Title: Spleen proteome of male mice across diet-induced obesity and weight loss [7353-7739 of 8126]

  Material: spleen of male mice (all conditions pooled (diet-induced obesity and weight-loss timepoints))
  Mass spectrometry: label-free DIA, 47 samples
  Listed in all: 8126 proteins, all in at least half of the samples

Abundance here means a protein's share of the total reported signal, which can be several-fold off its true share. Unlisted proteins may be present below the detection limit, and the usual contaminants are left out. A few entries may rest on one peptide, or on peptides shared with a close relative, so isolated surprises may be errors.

Gene	Accession	Description	Share (ppm)	Seen in
Notch2	O35516	Neurogenic locus notch homolog protein 2	2.6	47/47
Eif2ak4	Q9QZ05	eIF-2-alpha kinase GCN2	2.6	47/47
Casp12	O08736	Caspase-12	2.6	39/47
Man2a2	Q8BRK9	Alpha-mannosidase 2x	2.6	41/47
Trim10	Q9WUH5	Tripartite motif-containing protein 10	2.6	41/47
Cdk5rap2	Q8K389	CDK5 regulatory subunit-associated protein 2	2.6	47/47
Slc2a6	Q3UDF0	Solute carrier family 2, facilitated glucose transporter member 6	2.6	47/47
Ireb2	Q811J3	Iron-responsive element-binding protein 2	2.6	47/47
Helz	Q6DFV5	Probable helicase with zinc finger domain	2.6	47/47
Afg1l	Q3V384	AFG1-like ATPase	2.6	47/47
Pak3	Q61036	Serine/threonine-protein kinase PAK 3	2.6	32/47
Nprl3	Q8VIJ8	GATOR1 complex protein NPRL3	2.5	47/47
Cebpzos	Q8BTE5	Protein CEBPZOS	2.5	47/47
Zbtb33	Q8BN78	Transcriptional regulator Kaiso	2.5	43/47
P2rx7	Q9Z1M0	P2X purinoceptor 7	2.5	36/47
Celf6/Celf4	Q7TN33	CUGBP Elav-like family member 6	2.5	38/47
Cd6	Q61003	T-cell differentiation antigen CD6	2.5	47/47
Trappc6a	Q78XR0	Trafficking protein particle complex subunit 6A	2.5	47/47
Ces3a	Q63880	Carboxylesterase 3A	2.5	47/47
Magi1	Q6RHR9	Membrane-associated guanylate kinase, WW and PDZ domain-containing protein 1	2.5	45/47
Gab2	Q9Z1S8	GRB2-associated-binding protein 2	2.5	41/47
Pfkfb2	P70265	6-phosphofructo-2-kinase/fructose-2,6-bisphosphatase 2	2.5	47/47
Arhgap5	P97393	Rho GTPase-activating protein 5	2.5	47/47
Ttf1	Q62187	Transcription termination factor 1	2.5	47/47
Rgp1	Q8BHT7	RAB6A-GEF complex partner protein 2	2.5	47/47
Fam219a	Q9D772	Protein FAM219A	2.5	30/47
Ercc1	P07903	DNA excision repair protein ERCC-1	2.5	47/47
Slc1a3	P56564	Excitatory amino acid transporter 1	2.5	47/47
Glce	Q9EPS3	D-glucuronyl C5-epimerase	2.5	34/47
C9orf72	Q6DFW0	Guanine nucleotide exchange factor C9orf72 homolog	2.5	47/47
Ppp2r3c	Q9JK24	Serine/threonine-protein phosphatase 2A regulatory subunit B'' subunit gamma	2.5	38/47
Tnfaip3	Q60769	Tumor necrosis factor alpha-induced protein 3	2.5	47/47
Bicra	F8VPZ9	BRD4-interacting chromatin-remodeling complex-associated protein	2.5	47/47
Znf771	Q8BJ90	Zinc finger protein 771	2.5	47/47
Masp2	Q91WP0	Mannan-binding lectin serine protease 2	2.5	47/47
Mup3	P04939	Major urinary protein 3	2.5	43/47
Kntc1	Q8C3Y4	Kinetochore-associated protein 1	2.5	47/47
Taf7	Q9R1C0	Transcription initiation factor TFIID subunit 7	2.5	47/47
Golm2	Q6P2L7	Protein GOLM2	2.5	46/47
Csf2ra	Q00941	Granulocyte-macrophage colony-stimulating factor receptor subunit alpha	2.5	28/47
Osbpl3	Q9DBS9	Oxysterol-binding protein-related protein 3	2.5	47/47
Prepl	Q8C167	Prolyl endopeptidase-like	2.5	37/47
Jmjd1c	Q69ZK6	Probable JmjC domain-containing histone demethylation protein 2C	2.5	47/47
Ptgir	P43252	Prostacyclin receptor	2.5	32/47
Cxadr	P97792	Coxsackievirus and adenovirus receptor homolog	2.5	43/47
Cmtm3	Q99LJ5	CKLF-like MARVEL transmembrane domain-containing protein 3	2.5	46/47
Cpd	O89001	Carboxypeptidase D	2.5	38/47
Gprin3	Q8BWS5	G protein-regulated inducer of neurite outgrowth 3	2.5	42/47
Pknox1	O70477	Homeobox protein PKNOX1	2.5	37/47
Alkbh8	Q80Y20	tRNA (carboxymethyluridine(34)-5-O)-methyltransferase ALKBH8	2.5	44/47
Nmes1	Q810Q5	Normal mucosa of esophagus-specific gene 1 protein	2.5	46/47
Zmat5	Q9CQR5	Zinc finger matrin-type protein 5	2.5	47/47
Dcun1d3	Q8K0V2	DCN1-like protein 3	2.5	44/47
Angpt2	O35608	Angiopoietin-2	2.5	37/47
Mgat5	Q8R4G6	Alpha-1,6-mannosylglycoprotein 6-beta-N-acetylglucosaminyltransferase A	2.5	47/47
Cadm3	Q99N28	Cell adhesion molecule 3	2.5	47/47
Thbs2	Q03350	Thrombospondin-2	2.5	47/47
Actn3	O88990	Alpha-actinin-3	2.5	24/47
Gna14	P30677	Guanine nucleotide-binding protein subunit alpha-14	2.5	47/47
Fer	P70451	Tyrosine-protein kinase Fer	2.5	47/47
Aurka	P97477	Aurora kinase A	2.5	44/47
Dgcr8	Q9EQM6	Microprocessor complex subunit DGCR8	2.5	47/47
Adnp2	Q8CHC8	Activity-dependent neuroprotector homeobox protein 2	2.4	47/47
Patj	Q63ZW7	InaD-like protein	2.4	33/47
Cdk10	Q3UMM4	Cyclin-dependent kinase 10	2.4	47/47
Jph2	Q9ET78	Junctophilin-2	2.4	47/47
Zdhhc5	Q8VDZ4	Palmitoyltransferase ZDHHC5	2.4	46/47
Stx3	Q64704	Syntaxin-3	2.4	37/47
Mettl15	Q9DCL4	12S rRNA N(4)-cytidine methyltransferase METTL15	2.4	47/47
Dhx32	Q8BZS9	Putative pre-mRNA-splicing factor ATP-dependent RNA helicase DHX32	2.4	44/47
Cracd	Q5PR69	Capping protein-inhibiting regulator of actin dynamics	2.4	47/47
Pglyrp2	Q8VCS0	N-acetylmuramoyl-L-alanine amidase	2.4	36/47
Cyb5d2	Q5SSH8	Neuferricin	2.4	46/47
Pbx3	O35317	Pre-B-cell leukemia transcription factor 3	2.4	38/47
Mfsd6	Q8CBH5	Major facilitator superfamily domain-containing protein 6	2.4	46/47
Enpp2	Q9R1E6	Autotaxin	2.4	37/47
Otud1	Q9CUB6	OTU domain-containing protein 1	2.4	45/47
Rbl2	Q64700	Retinoblastoma-like protein 2	2.4	47/47
Fam120b	Q6RI63	Constitutive coactivator of peroxisome proliferator-activated receptor gamma	2.4	46/47
Rad54l2	Q99NG0	Helicase ARIP4	2.4	41/47
Plxnd1	Q3UH93	Plexin-D1	2.4	47/47
Arl5c	Q6P068	ADP-ribosylation factor-like protein 5C	2.4	43/47
Tex2	Q6ZPJ0	Testis-expressed protein 2	2.4	47/47
Tada3	Q8R0L9	Transcriptional adapter 3	2.4	45/47
Mrtfb	P59759	Myocardin-related transcription factor B	2.4	47/47
Ccnd3	P30282	G1/S-specific cyclin-D3	2.4	46/47
Rnf126	Q91YL2	E3 ubiquitin-protein ligase RNF126	2.4	47/47
Fmnl3	Q6ZPF4	Formin-like protein 3	2.4	47/47
Akap5	D3YVF0	A-kinase anchor protein 5	2.4	45/47
Lrrc14	Q8VC16	Leucine-rich repeat-containing protein 14	2.4	45/47
Gtf2h1	Q9DBA9	General transcription factor IIH subunit 1	2.4	47/47
Eral1	Q9CZU4	GTPase Era, mitochondrial	2.4	46/47
Tbc1d14	Q8CGA2	TBC1 domain family member 14	2.4	47/47
Klhl6	Q6V595	Kelch-like protein 6	2.4	36/47
Ess2	O70279	Splicing factor ESS-2 homolog	2.4	47/47
Cnr2	P47936	Cannabinoid receptor 2	2.4	47/47
C1qtnf2	Q9D8U4	Complement C1q tumor necrosis factor-related protein 2	2.3	45/47
Usp33	Q8R5K2	Ubiquitin carboxyl-terminal hydrolase 33	2.3	34/47
Phlpp2	Q8BXA7	PH domain leucine-rich repeat-containing protein phosphatase 2	2.3	41/47
Setdb2	Q8C267	Histone-lysine N-methyltransferase SETDB2	2.3	31/47
Myo10	F8VQB6	Unconventional myosin-X	2.3	47/47
Usp11	Q99K46	Ubiquitin carboxyl-terminal hydrolase 11	2.3	47/47
Mtf2	Q02395	Metal-response element-binding transcription factor 2	2.3	47/47
Arl6	O88848	ADP-ribosylation factor-like protein 6	2.3	45/47
Eola1	Q9D1F3	Protein EOLA1	2.3	37/47
Cd34	Q64314	Hematopoietic progenitor cell antigen CD34	2.3	46/47
Tbc1d23	Q8K0F1	TBC1 domain family member 23	2.3	47/47
Mars2	Q499X9	Methionine--tRNA ligase, mitochondrial	2.3	47/47
Gimap6	Q8K349	GTPase IMAP family member 6	2.3	47/47
Agtpbp1	Q641K1	Cytosolic carboxypeptidase 1	2.3	47/47
Slc4a7	Q8BTY2	Sodium bicarbonate cotransporter 3	2.3	47/47
Chmp7	Q8R1T1	Charged multivesicular body protein 7	2.3	47/47
Arhgap23	Q69ZH9	Rho GTPase-activating protein 23	2.3	42/47
Tti2	Q8BGV4	TELO2-interacting protein 2	2.3	46/47
Sesn1	P58006	Sestrin-1	2.3	37/47
Ccpg1	Q640L3	Cell cycle progression protein 1	2.3	44/47
Dennd2a	Q8C4S8	DENN domain-containing protein 2A	2.3	47/47
Asb1	Q9WV74	Ankyrin repeat and SOCS box protein 1	2.3	44/47
Mfsd5	Q921Y4	Molybdate-anion transporter	2.3	47/47
Sspn	Q62147	Sarcospan	2.3	25/47
Dtx2	Q8R3P2	Probable E3 ubiquitin-protein ligase DTX2	2.3	47/47
Actr6	Q9D864	Actin-related protein 6	2.3	44/47
Q922M7	Q922M7	Ashwin	2.3	36/47
Dus2	Q9D7B1	tRNA-dihydrouridine(20) synthase [NAD(P)+]-like	2.3	47/47
Crtap	Q9CYD3	Cartilage-associated protein	2.3	39/47
Cdan1	Q8CC12	Codanin-1	2.3	47/47
Edem2	Q8BJT9	ER degradation-enhancing alpha-mannosidase-like protein 2	2.3	35/47
Atp13a3	Q5XF89	Polyamine-transporting ATPase 13A3	2.3	47/47
Nin	Q61043	Ninein	2.3	47/47
Prag1	Q571I4	Inactive tyrosine-protein kinase PRAG1	2.3	44/47
Racgap1	Q9WVM1	Rac GTPase-activating protein 1	2.3	47/47
Star	P51557	Steroidogenic acute regulatory protein, mitochondrial	2.3	41/47
Klhdc2	Q4G5Y1	Kelch domain-containing protein 2	2.3	45/47
Slc25a42	Q8R0Y8	Mitochondrial coenzyme A transporter SLC25A42	2.3	47/47
Setx	A2AKX3	Probable helicase senataxin	2.3	47/47
Fam234b	Q8BYI8	Protein FAM234B	2.3	42/47
Zc3h12d	Q8BIY3	Probable ribonuclease ZC3H12D	2.2	43/47
Kansl2	Q8BQR4	KAT8 regulatory NSL complex subunit 2	2.2	45/47
R3hcc1l	Q8BJM3	Coiled-coil domain-containing protein R3HCC1L	2.2	46/47
Ptpro	E9Q612	Receptor-type tyrosine-protein phosphatase O	2.2	39/47
St3gal4	Q91Y74	CMP-N-acetylneuraminate-beta-galactosamide-alpha-2,3-sialyltransferase 4	2.2	45/47
Cop1	Q9R1A8	E3 ubiquitin-protein ligase COP1	2.2	43/47
Rnd3	P61588	Rho-related GTP-binding protein RhoE	2.2	47/47
Mgmt	P26187	Methylated-DNA--protein-cysteine methyltransferase	2.2	47/47
Ccdc126	Q8BIS8	Coiled-coil domain-containing protein 126	2.2	43/47
Cspg4	Q8VHY0	Chondroitin sulfate proteoglycan 4	2.2	47/47
Map1lc3a	Q91VR7	Microtubule-associated protein 1 light chain 3 alpha	2.2	32/47
Atg4c	Q811C2	Cysteine protease ATG4C	2.2	42/47
Rcor3	Q6PGA0	REST corepressor 3	2.2	47/47
Znf280d	Q68FE8	Zinc finger protein 280D	2.2	47/47
Plxna4	Q80UG2	Plexin-A4	2.2	47/47
Uxs1	Q91XL3	UDP-glucuronic acid decarboxylase 1	2.2	40/47
Znf346	Q9R0B7	Zinc finger protein 346	2.2	47/47
Atp7b	Q64446	Copper-transporting ATPase 2	2.2	46/47
Mup2	P11589	Major urinary protein 2	2.2	43/47
Hycc2	Q8C729	Hyccin 2	2.2	43/47
Clasrp	Q8CFC7	CLK4-associating serine/arginine rich protein	2.2	47/47
Relt	Q8BX43	Tumor necrosis factor receptor superfamily member 19L	2.2	45/47
Inip	Q3TXT3	SOSS complex subunit C	2.2	45/47
Tcf20	Q9EPQ8	Transcription factor 20	2.2	47/47
Slc25a36	Q922G0	Solute carrier family 25 member 36	2.2	47/47
Slc25a25	A2ASZ8	Mitochondrial adenyl nucleotide antiporter SLC25A25	2.2	38/47
Abcc9	P70170	ATP-binding cassette sub-family C member 9	2.2	47/47
Slc7a6	Q8BGK6	Y+L amino acid transporter 2	2.2	47/47
Stard4	Q99JV5	StAR-related lipid transfer protein 4	2.2	47/47
Hopx	Q8R1H0	Homeodomain-only protein	2.2	27/47
Mfsd3	Q5U419	Major facilitator superfamily domain-containing protein 3	2.2	45/47
R3hcc1	Q8BSI6	R3H and coiled-coil domain-containing protein 1	2.2	46/47
Tmem50b	Q9D1X9	Transmembrane protein 50B	2.2	46/47
Ank2	Q8C8R3	Ankyrin-2	2.2	47/47
Pigr	O70570	Polymeric immunoglobulin receptor	2.2	35/47
Castor2	Q8CAB8	Cytosolic arginine sensor for mTORC1 subunit 2	2.2	47/47
Cep131	Q62036	Centrosomal protein of 131 kDa	2.2	45/47
Rb1cc1	Q9ESK9	RB1-inducible coiled-coil protein 1	2.2	47/47
Tent5c	Q5SSF7	Terminal nucleotidyltransferase 5C	2.2	44/47
P2ry12	Q9CPV9	P2Y purinoceptor 12	2.2	46/47
Stk16	O88697	Serine/threonine-protein kinase 16	2.2	39/47
Jarid2	Q62315	Protein Jumonji	2.1	27/47
Ucp3	P56501	Putative mitochondrial transporter UCP3	2.1	47/47
Mustn1	Q99JI1	Musculoskeletal embryonic nuclear protein 1	2.1	24/47
Abcd2	Q61285	ATP-binding cassette sub-family D member 2	2.1	44/47
Xpr1	Q9Z0U0	Solute carrier family 53 member 1	2.1	43/47
Trim32	Q8CH72	E3 ubiquitin-protein ligase TRIM32	2.1	44/47
Pex1	Q5BL07	Peroxisomal ATPase PEX1	2.1	39/47
Amy1	P00687	Alpha-amylase 1	2.1	47/47
Elac1	Q8VEB6	Zinc phosphodiesterase ELAC protein 1	2.1	31/47
P01671	P01671	Ig kappa chain V-III region PC 7175	2.1	44/47
Syde1	Q9DBZ9	Rho GTPase-activating protein SYDE1	2.1	47/47
Etnppl	Q8BWU8	Ethanolamine-phosphate phospho-lyase	2.1	26/47
Cep95	Q8BVV7	Centrosomal protein of 95 kDa	2.1	47/47
Slc38a2	Q8CFE6	Sodium-coupled neutral amino acid symporter 2	2.1	47/47
Nsl1	Q8K305	Kinetochore-associated protein NSL1 homolog	2.1	28/47
Cenpt	Q3TJM4	Centromere protein T	2.1	47/47
Dchs1	E9PVD3	Protocadherin-16	2.1	44/47
Fpgs	P48760	Folylpolyglutamate synthase, mitochondrial	2.1	47/47
Cyp2e1	Q05421	Cytochrome P450 2E1	2.1	34/47
Zfand5	O88878	AN1-type zinc finger protein 5	2.1	38/47
Cyp21	P03940	Steroid 21-hydroxylase	2.1	42/47
Gfod1	Q3UHD2	Glucose-fructose oxidoreductase domain-containing protein 1	2.1	45/47
Fgd5	Q80UZ0	FYVE, RhoGEF and PH domain-containing protein 5	2.1	47/47
Vhl	P40338	von Hippel-Lindau disease tumor suppressor	2.1	46/47
Tmem177	Q8BPE4	Transmembrane protein 177	2.1	44/47
Snrk	Q8VDU5	SNF-related serine/threonine-protein kinase	2.1	47/47
Pkp4	Q68FH0	Plakophilin-4	2.1	47/47
Tlr4	Q9QUK6	Toll-like receptor 4	2.1	47/47
Lin9	Q8C735	Protein lin-9 homolog	2.1	45/47
Bcdin3d	Q91YP1	RNA 5'-monophosphate methyltransferase	2.1	47/47
Fam193a	Q8CGI1	Protein FAM193A	2.1	46/47
Ift20	Q61025	Intraflagellar transport protein 20 homolog	2.1	44/47
Kmt2d	Q6PDK2	Histone-lysine N-methyltransferase 2D	2.1	47/47
Topbp1	Q6ZQF0	DNA topoisomerase 2-binding protein 1	2.1	42/47
Pcsk1n	Q9QXV0	ProSAAS	2.1	46/47
Sclt1	G5E861	Sodium channel and clathrin linker 1	2.1	47/47
Bcl9	Q9D219	B-cell CLL/lymphoma 9 protein	2	47/47
Slc1a4	O35874	Neutral amino acid transporter A	2	47/47
Cdk12	Q14AX6	Cyclin-dependent kinase 12	2	47/47
S1pr3	Q9Z0U9	Sphingosine 1-phosphate receptor 3	2	45/47
Tmem164	Q6PHN7	Transmembrane protein 164	2	45/47
Akap1	O08715	A-kinase anchor protein 1, mitochondrial	2	46/47
Tmco4	Q91WU4	Transmembrane and coiled-coil domain-containing protein 4	2	47/47
Spata2	Q8K004	Spermatogenesis-associated protein 2	2	47/47
Vangl1	Q80Z96	Vang-like protein 1	2	47/47
Crtc1	Q68ED7	CREB-regulated transcription coactivator 1	2	47/47
Dmbt1	Q60997	Scavenger receptor cysteine-rich domain-containing protein DMBT1	2	37/47
Apoa5	Q8C7G5	Apolipoprotein A-V	2	47/47
Mapk8ip3	Q9ESN9	C-Jun-amino-terminal kinase-interacting protein 3	2	43/47
Serpina3b	Q8BYY9	Serine protease inhibitor A3B	2	47/47
Myo7a	P97479	Unconventional myosin-VIIa	2	47/47
Tmub2	Q3V209	Transmembrane and ubiquitin-like domain-containing protein 2	2	47/47
Slc6a6	O35316	Sodium- and chloride-dependent taurine transporter	2	47/47
Slc26a11	Q80ZD3	Sodium-independent sulfate anion transporter	2	47/47
Cpne4	Q8BLR2	Copine-4	2	32/47
Gipc3	Q8R5M0	PDZ domain-containing protein GIPC3	2	47/47
Mib2	Q8R516	E3 ubiquitin-protein ligase MIB2	2	46/47
Atl1	Q8BH66	Atlastin-1	2	47/47
Phf20l1	Q8CCJ9	PHD finger protein 20-like protein 1	2	40/47
Znf281	Q99LI5	Zinc finger protein 281	2	47/47
Crls1	Q80ZM8	Cardiolipin synthase (CMP-forming)	2	46/47
Bcar3	Q9QZK2	Breast cancer anti-estrogen resistance protein 3 homolog	2	39/47
Stum	Q0VBF8	Protein stum homolog	2	43/47
Foxk2	Q3UCQ1	Forkhead box protein K2	2	44/47
Aldh1a2	Q62148	Retinal dehydrogenase 2	2	35/47
Apba3	O88888	Amyloid-beta A4 precursor protein-binding family A member 3	1.9	40/47
Ogfrl1	Q8VE52	Opioid growth factor receptor-like protein 1	1.9	47/47
Tmem59	Q9QY73	Transmembrane protein 59	1.9	45/47
Gstcd	Q5RL51	Glutathione S-transferase C-terminal domain-containing protein	1.9	46/47
Habp4	Q9JKS5	Intracellular hyaluronan-binding protein 4	1.9	44/47
Snx24	Q9CRB0	Sorting nexin-24	1.9	44/47
Pkmyt1	Q9ESG9	Membrane-associated tyrosine- and threonine-specific cdc2-inhibitory kinase	1.9	47/47
Uaca	Q8CGB3	Uveal autoantigen with coiled-coil domains and ankyrin repeats	1.9	47/47
Tubgcp5	Q8BKN5	Gamma-tubulin complex component 5	1.9	47/47
Cdh2	P15116	Cadherin-2	1.9	38/47
Zcchc4	Q8BKW4	rRNA N(6)-adenosine-methyltransferase ZCCHC4	1.9	25/47
Frmd6	Q8C0V9	FERM domain-containing protein 6	1.9	47/47
Pdcd7	Q9WTY1	Programmed cell death protein 7	1.9	33/47
Tmem268	Q8R239	Transmembrane protein 268	1.9	27/47
Fam118b	Q8C569	Protein FAM118B	1.9	47/47
Dnajb14	Q149L6	DnaJ homolog subfamily B member 14	1.9	47/47
Agap1	Q8BXK8	Arf-GAP with GTPase, ANK repeat and PH domain-containing protein 1	1.9	47/47
Tnfrsf13b	Q9ET35	Tumor necrosis factor receptor superfamily member 13B	1.9	27/47
Phf12	Q5SPL2	PHD finger protein 12	1.9	47/47
Mbd4	Q9Z2D7	Methyl-CpG-binding domain protein 4	1.9	34/47
Cfap418	Q3UJP5	Cilia- and flagella-associated protein 418	1.9	36/47
Atp7a	Q64430	Copper-transporting ATPase 1	1.9	42/47
Arhgap29	Q8CGF1	Rho GTPase-activating protein 29	1.9	43/47
Prss44	Q402U7	Serine protease 44	1.9	34/47
Ctnnal1	O88327	Alpha-catulin	1.9	35/47
Ano1	Q8BHY3	Anoctamin-1	1.9	47/47
Cdr2	P97817	Cerebellar degeneration-related protein 2	1.9	40/47
Dna2	Q6ZQJ5	DNA replication ATP-dependent helicase/nuclease DNA2	1.9	47/47
Dus1l	Q8C2P3	tRNA-dihydrouridine(16/17) synthase [NAD(P)(+)]-like	1.9	43/47
Ston2	Q8BZ60	Stonin-2	1.9	42/47
Bcl3	Q9Z2F6	B-cell lymphoma 3 protein homolog	1.9	27/47
Arhgef10l	A2AWP8	Rho guanine nucleotide exchange factor 10-like protein	1.9	35/47
Nudt1	P53368	Oxidized purine nucleoside triphosphate hydrolase	1.9	42/47
Slc22a4	Q9Z306	Solute carrier family 22 member 4	1.9	38/47
Reep6	Q9JM62	Receptor expression-enhancing protein 6	1.9	25/47
Grb10	Q60760	Growth factor receptor-bound protein 10	1.9	32/47
Slc36a2	Q8BHK3	Proton-coupled amino acid transporter 2	1.9	47/47
Tnfsf13b	Q9WU72	Tumor necrosis factor ligand superfamily member 13B	1.9	33/47
Polr3e	Q9CZT4	DNA-directed RNA polymerase III subunit RPC5	1.9	47/47
Tm7sf2	Q71KT5	Delta(14)-sterol reductase TM7SF2	1.9	46/47
Il17ra	Q60943	Interleukin-17 receptor A	1.9	37/47
Clec4f	P70194	C-type lectin domain family 4 member F	1.9	35/47
Mplkip	Q9D011	M-phase-specific PLK1-interacting protein	1.9	37/47
Prr12	E9PYL2	Proline-rich protein 12	1.9	47/47
Sh2b1	Q91ZM2	SH2B adapter protein 1	1.9	31/47
Cd244	Q07763	Natural killer cell receptor 2B4	1.9	42/47
Chia	Q91XA9	Acidic mammalian chitinase	1.8	39/47
Foxn3	Q499D0	Forkhead box protein N3	1.8	44/47
Sh2b2	Q9JID9	SH2B adapter protein 2	1.8	46/47
Pde8a	O88502	High affinity cAMP-specific and IBMX-insensitive 3',5'-cyclic phosphodiesterase 8A	1.8	46/47
Cnksr3	Q8BMA3	Connector enhancer of kinase suppressor of ras 3	1.8	45/47
Dmac2	Q9D7K5	Distal membrane-arm assembly complex protein 2	1.8	46/47
Ankrd13d	Q6PD24	Ankyrin repeat domain-containing protein 13D	1.8	25/47
Phactr4	Q501J7	Phosphatase and actin regulator 4	1.8	47/47
Zscan26	Q5RJ54	Zinc finger and SCAN domain-containing protein 26	1.8	45/47
Paat	Q9D2Q3	ATPase PAAT	1.8	47/47
Maged1	Q9QYH6	Melanoma-associated antigen D1	1.8	47/47
Zbtb20	Q8K0L9	Zinc finger and BTB domain-containing protein 20	1.8	47/47
Psen2	Q61144	Presenilin-2	1.8	40/47
Gap43	P06837	Neuromodulin	1.8	47/47
Atg101	Q9D8Z6	Autophagy-related protein 101	1.8	46/47
Klhl42	Q8BFQ9	Kelch-like protein 42	1.8	27/47
Slc26a2	Q62273	Sulfate transporter	1.8	47/47
Znf131	Q8K3J5	Zinc finger protein 131	1.8	38/47
Fdft1	P53798	Squalene synthase	1.8	38/47
Bcat1	P24288	Branched-chain-amino-acid aminotransferase, cytosolic	1.8	31/47
Phldb1	Q6PDH0	Pleckstrin homology-like domain family B member 1	1.8	46/47
S1pr4	Q9Z0L1	Sphingosine 1-phosphate receptor 4	1.8	46/47
Abhd13	Q80UX8	Protein ABHD13	1.8	46/47
Adcy9	P51830	Adenylate cyclase type 9	1.8	47/47
mt-Nd3	P03899	NADH-ubiquinone oxidoreductase chain 3	1.8	24/47
Gas1	Q01721	Growth arrest-specific protein 1	1.8	45/47
Dvl3	Q61062	Segment polarity protein dishevelled homolog DVL-3	1.8	33/47
Rab7b	Q8VEA8	Ras-related protein Rab-7b	1.8	39/47
Sh2d2a	Q9QXK9	SH2 domain-containing protein 2A	1.8	46/47
Kdm5c	P41230	Lysine-specific demethylase 5C	1.8	47/47
Usp34	Q6ZQ93	Ubiquitin carboxyl-terminal hydrolase 34	1.8	47/47
Sc5d	O88822	Lathosterol oxidase	1.8	29/47
Mapkap1	Q8BKH7	Target of rapamycin complex 2 subunit MAPKAP1	1.8	47/47
Msantd2	Q6NZR2	Myb/SANT-like DNA-binding domain-containing protein 2	1.8	46/47
Bub1b	Q9Z1S0	Mitotic checkpoint serine/threonine-protein kinase BUB1 beta	1.7	47/47
Thap4	Q6P3Z3	Peroxynitrite isomerase THAP4	1.7	47/47
Ttyh3	Q6P5F7	Protein tweety homolog 3	1.7	44/47
Sparcl1	P70663	SPARC-like protein 1	1.7	47/47
Bltp3b	A2RSJ4	Bridge-like lipid transfer protein family member 3B	1.7	47/47
Slc20a2	Q80UP8	Sodium-dependent phosphate transporter 2	1.7	46/47
Tjap1	Q9DCD5	Tight junction-associated protein 1	1.7	35/47
Samtor	Q8BXK4	S-adenosylmethionine sensor upstream of mTORC1	1.7	34/47
Txndc11	Q8K2W3	Thioredoxin domain-containing protein 11	1.7	45/47
Smim11	Q99J19	Small integral membrane protein 11	1.7	47/47
Slc2a4	P14142	Solute carrier family 2, facilitated glucose transporter member 4	1.7	37/47
Vps13b	Q80TY5	Intermembrane lipid transfer protein VPS13B	1.7	47/47
Emilin2	Q8K482	EMILIN-2	1.7	47/47
Fbxo46	Q8BG80	F-box only protein 46	1.7	47/47
Arhgap42	B2RQE8	Rho GTPase-activating protein 42	1.7	46/47
Plek2	Q9WV52	Pleckstrin-2	1.7	36/47
Prr11	Q8BHE0	Proline-rich protein 11	1.7	33/47
Aff1	O88573	AF4/FMR2 family member 1	1.7	47/47
Sipa1l1	Q8C0T5	Signal-induced proliferation-associated 1-like protein 1	1.7	47/47
Fastkd5	Q7TMV3	FAST kinase domain-containing protein 5, mitochondrial	1.7	47/47
Hivep1	Q03172	Zinc finger protein 40	1.7	29/47
Bmi1	P25916	Polycomb complex protein BMI-1	1.7	43/47
Ppp1r13b	Q62415	Apoptosis-stimulating of p53 protein 1	1.7	47/47
Tceal3	Q8R0A5	Transcription elongation factor A protein-like 3	1.7	47/47
Rgl1	Q60695	Ral guanine nucleotide dissociation stimulator-like 1	1.6	44/47
Phf11	A6H5X4	PHD finger protein 11	1.6	46/47
Ambra1	A2AH22	Activating molecule in BECN1-regulated autophagy protein 1	1.6	47/47
Grid1	Q61627	Glutamate receptor ionotropic, delta-1	1.6	33/47
Btbd9	Q8C726	BTB/POZ domain-containing protein 9	1.6	47/47
Farp2	Q91VS8	FERM, ARHGEF and pleckstrin domain-containing protein 2	1.6	40/47
Pex13	Q9D0K1	Peroxisomal membrane protein PEX13	1.6	47/47
Dgkq	Q6P5E8	Diacylglycerol kinase theta	1.6	47/47
Nfkbid	Q2TB02	NF-kappa-B inhibitor delta	1.6	39/47
Cep85	Q8BMK0	Centrosomal protein of 85 kDa	1.6	45/47
Mmp2	P33434	72 kDa type IV collagenase	1.6	33/47
Svip	Q3UZP4	Small VCP/p97-interacting protein	1.6	26/47
Morc1	Q9WVL5	MORC family CW-type zinc finger protein 1	1.6	40/47
N4bp2l1	Q3V2Q8	NEDD4-binding protein 2-like 1	1.6	41/47
Nlrp3	Q8R4B8	NACHT, LRR and PYD domains-containing protein 3	1.6	25/47
Hs6st1	Q9QYK5	Heparan-sulfate 6-O-sulfotransferase 1	1.6	46/47
Vil1	Q62468	Villin-1	1.6	37/47
Dnmbp	Q6TXD4	Dynamin-binding protein	1.6	47/47
Ralgapa2	A3KGS3	Ral GTPase-activating protein subunit alpha-2	1.6	47/47
Dnajc25	A2ALW5	DnaJ homolog subfamily C member 25	1.6	40/47
Pwwp3a	Q6DID5	PWWP domain-containing DNA repair factor 3A	1.6	47/47
Plod2	Q9R0B9	Procollagen-lysine,2-oxoglutarate 5-dioxygenase 2	1.6	47/47
Tmem231	Q3U284	Transmembrane protein 231	1.6	38/47
Limk1	P53668	LIM domain kinase 1	1.6	42/47
Dab2ip	Q3UHC7	Disabled homolog 2-interacting protein	1.6	44/47
Poll	Q9QXE2	DNA polymerase lambda	1.6	47/47
Ms4a6c	Q99N08	Membrane-spanning 4-domains subfamily A member 6C	1.6	35/47
Rad51ap1	Q8C551	RAD51-associated protein 1	1.6	34/47
Adcy3	Q8VHH7	Adenylate cyclase type 3	1.6	41/47
Pigv	Q7TPN3	GPI alpha-1,6-mannosyltransferase 2	1.6	39/47
Dcaf12	Q8BGZ3	DDB1- and CUL4-associated factor 12	1.6	31/47
Zc3h10	Q8R205	Zinc finger CCCH domain-containing protein 10	1.6	34/47
Cenpi	Q8K1K4	Centromere protein I	1.6	27/47
Mtcl2	E1U8D0	Microtubule cross-linking factor 2	1.6	46/47
Mrm3	Q5ND52	rRNA methyltransferase 3, mitochondrial	1.6	40/47
Sinhcaf	Q8C8M1	SIN3-HDAC complex-associated factor	1.6	46/47
Q99KU6	Q99KU6	Bombesin receptor-activated protein C6orf89 homolog	1.6	36/47
Lca5l	Q8C0X0	Lebercilin-like protein	1.5	30/47
Kif3b	Q61771	Kinesin-like protein KIF3B	1.5	47/47
Stxbp4	Q9WV89	Syntaxin-binding protein 4	1.5	24/47
Rnf146	Q9CZW6	E3 ubiquitin-protein ligase RNF146	1.5	39/47